**F-actin-capping protein subunit alpha (At3g05520) in Arabidopsis thaliana [O82631]**

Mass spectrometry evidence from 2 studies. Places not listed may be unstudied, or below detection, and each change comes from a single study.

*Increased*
- nitrogen starvation vs control with nitrogen, in Arabidopsis thaliana Col-0 plants: 2.4x (n=4)
- nitrogen starvation vs control with nitrogen, in atg7 knockout, in Arabidopsis thaliana plants: 3.4x (n=4)
- nitrogen starvation vs control with nitrogen, in atg8 nine-gene mutant, in Arabidopsis thaliana plants: 2x (n=4)

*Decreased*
- imbibed (48 h) vs freshly harvested seeds, polysomal fraction, in seeds of Arabidopsis thaliana accession Col-0: 4.2x (n=3)
- carbon starvation vs control with carbon, in Arabidopsis thaliana Col-0 plants: 1.9x (n=4)
- nitrogen starvation vs control with nitrogen, in atg5 knockout, in Arabidopsis thaliana plants: 1.6x (n=4)